== Pseudomonas putida iscX – Donor of Fe2+ and regulator of cysteine desulfurase activity ==

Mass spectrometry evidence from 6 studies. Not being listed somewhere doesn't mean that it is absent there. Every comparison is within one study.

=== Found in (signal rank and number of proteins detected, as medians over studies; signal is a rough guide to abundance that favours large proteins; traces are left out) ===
* cultured cells  no. 1000 of 2100 (6 studies, 780 to 1200)

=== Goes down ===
* Pseudomonas putida KT2440 cells | 0.5 uM PQQ vs DMSO, start-phase culture | 1.6-fold (n=4)
* Pseudomonas putida KT2440 cells | 50 uM PQQ vs DMSO, start-phase culture | 1.6-fold (n=4)